**OsJ_04843 (RING-type domain-containing protein) in Oryza sativa [B9EWK5]**

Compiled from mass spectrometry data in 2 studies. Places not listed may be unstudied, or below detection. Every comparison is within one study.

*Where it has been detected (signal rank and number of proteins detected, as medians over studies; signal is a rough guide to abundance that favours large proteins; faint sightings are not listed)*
* seed  no. 2000 of 6000 (1 study)
* leaf  no. 4200 of 7700 (2 studies, 3600 to 4800)

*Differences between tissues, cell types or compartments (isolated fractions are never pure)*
* seed vs leaf [Oryza sativa]: 2.2-fold higher (n=3)